## Small molecules in feces of olive-oil-injected control mice (positive-mode targeted LC-MS)

Feces were collected from mice that had received intraperitoneal injections of olive oil three times a week for four weeks, the vehicle-only controls of a carbon tetrachloride liver injury study. Stool extracts were analysed by targeted reversed-phase LC with triple-quadrupole detection in positive ion mode. The panel covers amino acids, nucleosides and nucleotides, amines and a few diet-derived compounds.

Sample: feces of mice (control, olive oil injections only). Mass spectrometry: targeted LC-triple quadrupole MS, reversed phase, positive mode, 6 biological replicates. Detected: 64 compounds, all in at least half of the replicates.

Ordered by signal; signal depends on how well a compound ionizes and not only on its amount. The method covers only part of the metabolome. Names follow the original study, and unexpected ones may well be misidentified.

1. trans-4-Hydroxyproline
2. Isoleucine
3. Leucine
4. Phenylalanine
5. Valine
6. Guanidoacetic acid
7. Isonicotinic acid
8. Nicotinic acid
9. Proline
10. Tryptophan
11. Glutamic acid
12. Methionine
13. Adenosine
14. Spermidine
15. 2'-Deoxyadenosine
16. Inosine
17. Sphinganine
18. Hypoxanthine
19. Creatine
20. Deoxyguanosine
21. Glutamine
22. Cytosine
23. Lysine
24. Histamine
25. Cytidine
26. Citrulline
27. Arginine
28. Alanine
29. beta-Sitosterol
30. Betaine
31. Sarcosine
32. Uracil
33. Homoserine
34. CAR 2:0
35. Histidine
36. Carnitine
37. Threonine
38. CMP
39. Ornithine
40. 2'-Deoxycytidine 5'-monophosphate
41. Aminoadipic acid
42. Normetanephrine
43. Thymine
44. Pyridoxal
45. GMP
46. dGMP
47. N-Acetylglutamine
48. Deoxycytidine
49. Pyrogallol
50. Acetylcholine
51. Biotin
52. Choline
53. N-Acetylornithine
54. Dopamine
55. Indole-3-acetic acid
56. 2-Aminoimidazole
57. 2,4-Diaminobutyric acid
58. 5-Methylcytidine
59. UMP
60. 3-Guanidinopropionic acid
61. N-Acetylmethionine
62. Deoxyuridine
63. Hydroxyphenylpyruvic acid
64. Syringic acid

Amino acids lead the list, with trans-4-hydroxyproline, isoleucine, leucine and phenylalanine giving the strongest signals. Plant-derived compounds such as beta-sitosterol and syringic acid probably come from the chow. In targeted triple-quadrupole assays each compound responds differently, so signal rank across compounds is only a rough guide to relative amounts.